Homo sapiens Protein JTB (JTB)

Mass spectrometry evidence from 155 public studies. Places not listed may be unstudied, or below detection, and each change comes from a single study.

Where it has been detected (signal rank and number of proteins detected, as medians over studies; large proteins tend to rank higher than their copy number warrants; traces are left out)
- perirhinal cortex; rank 500 of 4900 (1 study)
- prostate cancer organoids; rank 1100 of 7100 (1 study)
- colorectal tumor; rank 1600 of 8000 (2 studies, 790 to 2500)
- KM12C cells; rank 2100 of 6800 (1 study)
- MCF10A cells; rank 2600 of 8300 (2 studies, 1800 to 3300)
- KM12SM cells; rank 2300 of 6700 (1 study)
- differentiated neural progenitor cells; rank 2300 of 5900 (1 study)
- bone marrow plasma cells; rank 2000 of 3900 (1 study)
- CD4+ T cells; rank 2800 of 7700 (2 studies, 2100 to 3400)
- MDA-MB-231 cells; rank 2600 of 6800 (6 studies, 1300 to 4500)
- thoracic aorta; rank 2700 of 6800 (1 study)
- lymphoma cell lines; rank 3100 of 9100 (1 study)
- dermal fibroblasts; rank 2600 of 6400 (3 studies, 2300 to 3900)
- LX-2 cells; rank 2900 of 7300 (2 studies, 1900 to 3900)
- MIA PaCa-2 cells; rank 2900 of 6900 (2 studies, 1600 to 4200)
- Huh7 cells; rank 3200 of 8500 (4 studies, 2100 to 5900)
- SW620 cells; rank 2900 of 6800 (1 study)
- A549 cells (Homo sapiens with Influenza A virus); rank 3400 of 8800 (2 studies, 2300 to 4400)
- monocyte-derived macrophages; rank 2700 of 5500 (2 studies, 2300 to 3000)
- coronary artery endothelial cells; rank 2500 of 4800 (1 study)
- A375 cells; rank 3300 of 8000 (5 studies, 1500 to 5400)
- trophectoderm-like cells; rank 3400 of 8600 (1 study)
- THP-1 cells; rank 3000 of 6400 (3 studies, 2400 to 4100)
- SK-MEL-2 cells; rank 3000 of 6600 (1 study)
- AGS cells; rank 2700 of 5300 (3 studies, 2000 to 2900)
- liver; rank 3000 of 5800 (2 studies, 2100 to 3800)
- PANC-1 cells; rank 3300 of 7200 (4 studies, 3200 to 4100)
- MV4-11 cells; rank 3400 of 7400 (1 study)
- A549 cells; rank 3500 of 7500 (7 studies, 1600 to 6200)
- SW1990 cells; rank 3400 of 7000 (1 study)
- interventricular septum; rank 3100 of 5400 (1 study)
- HepG2 cells; rank 3800 of 8200 (5 studies, 2300 to 6000)
- prostate cancer cells; rank 4100 of 9600 (1 study)
- HEK293 cells; rank 3600 of 7400 (10 studies, middle half 3400 to 3700)
- primary hepatocytes; rank 3100 of 5400 (2 studies, 2700 to 3500)
- NCI-H2030 cells; rank 3400 of 6200 (1 study)
- cholangiocytes; rank 3700 of 7500 (1 study)
- HT-29 cells; rank 4200 of 9400 (2 studies, 3300 to 5200)
- neural progenitor cells; rank 3800 of 7500 (2 studies)
- iPSC-derived macrophages; rank 4200 of 9100 (1 study)
- MCF-7 cells; rank 3900 of 7400 (7 studies, 1600 to 4600)
- OECM-1 cells; rank 3700 of 6700 (1 study)
- induced pluripotent stem cells; rank 4400 of 8800 (4 studies, 2600 to 5500)
- K029A cells; rank 3800 of 6600 (1 study)
- LPS141 cells; rank 3800 of 6600 (1 study)
- Jurkat cells; rank 4200 of 8000 (4 studies, 3900 to 5400)
- AsPC-1 cells; rank 3900 of 6700 (1 study)
- induced hepatocytes; rank 3700 of 5900 (1 study)
- HPAC cells; rank 3800 of 6100 (1 study)
- proximal tubular epithelial cells; rank 3900 of 6400 (1 study)
- HAP1 cells; rank 4700 of 9000 (2 studies, 3800 to 5600)
- MelJuSo cells; rank 4100 of 6700 (1 study)
- foreskin fibroblasts; rank 4700 of 8800 (1 study)
- leukemic stem/progenitor cells; rank 4500 of 7800 (1 study)
- SK-N-BE(2) cells; rank 4400 of 7600 (1 study)
- LS180 cells; rank 5300 of 11000 (1 study)
- A549-ACE2 cells (Homo sapiens with Severe acute respiratory syndrome coronavirus 2); rank 3900 of 5700 (1 study)
- exocrine pancreas parenchyma; rank 4000 of 5900 (1 study)
- gastric cancer cell lines; rank 4500 of 7500 (1 study)
- Calu-3 cells; rank 4500 of 7400 (1 study)
- Ewing sarcoma cells; rank 4500 of 7300 (1 study)
- K562 cells; rank 4600 of 7400 (6 studies, 4000 to 5600)
- SW480 cells; rank 4500 of 6900 (3 studies, 3000 to 4600)
- Calu-3 cells (Homo sapiens with Severe acute respiratory syndrome coronavirus 2); rank 4700 of 7500 (2 studies, 4600 to 4800)
- Caco-2 cells (Homo sapiens with Severe acute respiratory syndrome coronavirus 2); rank 4700 of 7400 (1 study)
- N/TERT-1 keratinocytes; rank 4500 of 6900 (1 study)
- Merkel cell carcinoma xenograft tumor (Homo sapiens with Mus musculus); rank 5700 of 11000 (1 study)
- RC-K8 cells; rank 4900 of 7800 (1 study)
- lung; rank 4800 of 7300 (2 studies, 3600 to 6000)
- embryonic stem cells; rank 5400 of 8900 (1 study)
- Caco-2 cells; rank 4900 of 7400 (1 study)
- mobilized peripheral blood CD34+ cells; rank 5200 of 8300 (1 study)
- BT-20 cells; rank 5200 of 8100 (1 study)
- MCF7 and T47D cells; rank 5000 of 7400 (1 study)
- pancreatic tumor; rank 5200 of 7600 (1 study)
- embryoid bodies; rank 5900 of 9500 (1 study)
- HCT116 cells; rank 5600 of 8400 (4 studies, 4200 to 7500)
- SK-MEL-28 cells; rank 6500 of 11000 (1 study)
- 1321N1 cells; rank 7200 of 11000 (1 study)
- MDA-MB-468 cells; rank 7500 of 11000 (1 study)

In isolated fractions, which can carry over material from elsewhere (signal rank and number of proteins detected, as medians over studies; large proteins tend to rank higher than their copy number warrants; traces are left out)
- A549 cells, late endosomes (Homo sapiens with Influenza A virus); rank 790 of 7200 (1 study)
- A549 cells, early endosomes (Homo sapiens with Influenza A virus); rank 920 of 7400 (1 study)
- ARPE-19 cells, late endosomes; rank 670 of 2400 (1 study)
- MDA-MB-231 cells, membranes; rank 1000 of 4300 (1 study)
- NBL-S cells, plasma membrane; rank 1400 of 4800 (1 study)
- engineered vascular tissue, soluble extract; rank 2200 of 8100 (1 study)

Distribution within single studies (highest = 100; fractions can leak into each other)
- HCC1419 cells 100, T47D cells 97, MCF7 cells 70, BT-20 cells 55, down to HCC1143 cells 43
- TALL-104 cells 100, COG-LL-317 cells 84, A3 cells 83, KARPAS-45 cells 79, down to 697 cells 22
- adipocytes 100, white adipose tissue 52, stromal vascular fraction 34
- SW1990 cells 100, AsPC-1 cells 73, HPAC cells 72, PANC-1 cells 53, down to Panc 10.05 cells 20
- MOLM-16 cells 100, NOMO-1 cells 67, K562 cells 47
- fractions of MDA-MB-231 cells: motile vesicles 100, large extracellular vesicles 76, blebbisomes 48, small extracellular vesicles 27

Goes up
- primary human coronary artery endothelial cells cultured for 7 days; 1% O2 vs 20% O2 for 7 days: 1.9-fold (n=5)
- cultured human cells; STM METTL3 inhibitor vs DMSO: 1.4-fold (n=4)
- human neural stem cells differentiated in culture for 14 days vs human neural stem cells in culture; 14 days of differentiation (PBS) vs undifferentiated: 3.9-fold (n=3)
- adipocytes differentiated in culture from stromal vascular fraction cells of human subcutaneous adipose tissue; rosiglitazone vs solvent control: 2.8-fold (n=7)
- embryoid bodies differentiated from human HS980 embryonic stem cells vs human HS980 embryonic stem cells; embryoid body differentiation vs undifferentiated stem cells: 1.3-fold (n=3)
- microdissected parenchymal regions of pancreas from pancreatic ductal adenocarcinoma patients; neoplastic parenchyma vs histologically healthy acinar parenchyma: 3.2-fold (n=9)
- human Hap1 cells; chloroquine vs untreated: 2.9-fold (n=2)
- human HCT-116 colon cancer cells; CB039 (24 h) vs DMSO: 2.3-fold (n=4)
- human HCT-116 colon cancer cells; CB093 (24 h) vs DMSO: 3.1-fold (n=4)
- human HEK293T cells; chronic heat stress 39 °C for 1 day vs 37 °C, wild type: 1.7-fold (n=3)
- human HEK293T cells; chronic heat stress 39 °C for 4 days vs 37 °C, wild type: 2-fold (n=3)
- human HEK293T cells; chronic heat stress 39 °C for 4 days vs 37 °C, Hsp90α knockout: 1.8-fold (n=3)
- human HMC3 microglial cells; Torin2 (24 h) vs DMSO: 1.5-fold (n=3)
- induced hepatocytes differentiated from human iPSCs in culture vs human induced pluripotent stem cells; induced hepatocytes vs iPSCs, both control: 1.7-fold (n=5)
- human Ff-I01 iPSCs differentiated into hepatocyte-like cells in 2D culture; day 7 of differentiation vs day 0 iPSCs: 1.6-fold (n=3)
- human Ff-I01 iPSCs differentiated into hepatocyte-like cells in 2D culture; day 9 of differentiation vs day 0 iPSCs: 1.6-fold (n=3)
- human Ff-I01 iPSCs differentiated into hepatocyte-like cells in 2D culture; day 11 of differentiation vs day 0 iPSCs: 2-fold (n=3)
- human Ff-I01 iPSCs differentiated into hepatocyte-like cells in 2D culture; day 13 of differentiation vs day 0 iPSCs: 2.8-fold (n=3); this study has 2 more such comparisons
- human K562 chronic myeloid leukemia cells and their imatinib-resistant derivative ImR; imatinib-resistant ImR vs parental K562, both drug-free: 1.9-fold (n=4)
- human monocyte-derived dendritic cells differentiated in culture from blood monocytes; LPS (1 h) vs untreated: 3.2-fold (n=5)
- human OCI-Ly18 diffuse large B cell lymphoma cells; EZH2 inhibitor vs DMSO: 1.6-fold (n=4)
- human pancreatic ductal adenocarcinoma cells; JWJ-01-306 (5 days) vs DMSO: 1.9-fold (n=3)
- human pancreatic ductal adenocarcinoma cells; sotorasib plus JWJ-01-306 vs sotorasib alone (5 days): 1.7-fold (n=3)
- pancreatic cells differentiated in vitro from human embryonic stem cell line HUES8; day 59 duct-like organoids vs day 13 pancreatic progenitors: 1.4-fold (n=3)

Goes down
- migrasomes purified from human 786-O renal carcinoma cells; ITM2B knockdown vs control: 1.9-fold (n=3)
- FACS-sorted erythroid cells from in vitro differentiation of human CD34+ hematopoietic stem and progenitor cells; polychromatophilic stage vs late basophilic stage: 1.7-fold (n=4)
- human HCC827 lung adenocarcinoma cells; gefitinib-resistant HCC827/GR vs parental HCC827: 2.1-fold (n=3)
- CD34-positive hematopoietic stem cells from mobilized peripheral blood of healthy donors, expanded in vitro; 14 days on 2D polystyrene vs day 0: 1.6-fold (n=4)
- early-stage non-small cell lung cancer tumours; squamous cell carcinoma vs adenocarcinoma: 1.4-fold (n=32)
- early-stage non-small cell lung cancer tumours; large cell neuroendocrine carcinoma vs adenocarcinoma: 1.3-fold (n=10)
- human MOLM-14 acute myeloid leukemia cells; 100 nM crenolanib vs DMSO control: 1.3-fold (n=3)
- human PaTu-8902 pancreatic cancer cells; 5 uM brequinar (7 days) vs DMSO: 1.4-fold (n=3)
- human ReNcell neural stem cells differentiated into neurons; day 3 vs day 0 of neuronal induction, 2D culture: 1.7-fold (n=2)
- human ReNcell neural stem cells differentiated into neurons; day 8 vs day 0 of neuronal induction, 2D culture: 1.5-fold (n=2)
- human SH-SY5Y neuroblastoma cells; retinoic acid then retinoic acid plus TPA in 3% FBS for 6 days vs undifferentiated: 1.7-fold (n=3)
- human U251 glioblastoma cells under continuous temozolomide treatment; temozolomide for 6 days vs untreated: 4-fold (n=5)
- chromatin fraction of human U2OS cells; H2O2 (60 min) vs untreated: quantified only in untreated (n=4)

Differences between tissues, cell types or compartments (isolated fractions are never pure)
- Homo sapiens; primary adipocytes vs stromal vascular fraction: 2.7-fold higher (n=7)
- Homo sapiens CD4+ T cells; membrane/organelle fraction vs cytosol, resting cells: 14-fold higher (n=3)
- cortical brain tissue of healthy adult humans; isolated cerebral vessels vs bulk cortical tissue: 11-fold higher (n=4)
- Homo sapiens; foreskin fibroblasts vs HS980 embryonic stem cells: 1.4-fold higher (n=3)
- extracellular vesicles from human MDA-MB-231 breast cancer cells; MoVes vs small EVs: 3.9-fold higher (n=3)
- human neural stem cells; nucleus vs cytosol: 1.5-fold lower (n=4)